Aedes aegypti 5568714 K Homology domain-containing protein

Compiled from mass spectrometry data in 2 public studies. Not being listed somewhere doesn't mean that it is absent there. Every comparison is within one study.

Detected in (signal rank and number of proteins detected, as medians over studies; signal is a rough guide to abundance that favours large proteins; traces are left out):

• Aag-2 cells — #210 of 1400 (1 study)
• Aag-2 cells (Aedes aegypti with Chikungunya virus) — #290 of 1300 (1 study)
• testis (Aedes aegypti with Wolbachia pipientis) — #570 of 2400 (1 study)

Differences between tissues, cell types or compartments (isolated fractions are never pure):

• Aedes aegypti; early embryo vs testis: quantified only in testis (n=3)